## Sus scrofa NOLC1 (Nucleolar and coiled-body phosphoprotein 1)

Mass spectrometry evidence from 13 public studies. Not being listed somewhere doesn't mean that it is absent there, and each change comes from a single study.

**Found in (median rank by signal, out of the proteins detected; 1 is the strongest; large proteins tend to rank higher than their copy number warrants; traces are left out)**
- pancreatic ductal organoids | no. 1400 of 8300 (1 study)
- pancreas | no. 1300 of 6500 (2 studies, 1100 to 1500)
- granulosa cells | no. 1300 of 4300 (1 study)
- anterior pituitary cells | no. 1600 of 6400 (1 study)
- endometrium | no. 1500 of 5100 (1 study)
- airway leukocytes | no. 1300 of 2400 (1 study)
- IPEC-J2 cells (Sus scrofa with Salmonella enterica) | no. 1300 of 2100 (1 study)
- heart left ventricle | no. 1800 of 3500 (1 study)
- IPEC-J2 cells | no. 1400 of 2000 (1 study)
- peripheral blood mononuclear cells | no. 1700 of 2800 (1 study)
- liver | no. 2400 of 5600 (1 study)
- proximal colon | no. 2000 of 3500 (1 study)
- cecum | no. 2200 of 3500 (1 study)

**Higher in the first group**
- longissimus dorsi muscle of small-body Lijiang pigs | 6 months vs 0 months old, small-body Lijiang pigs | 2.1× (n=3)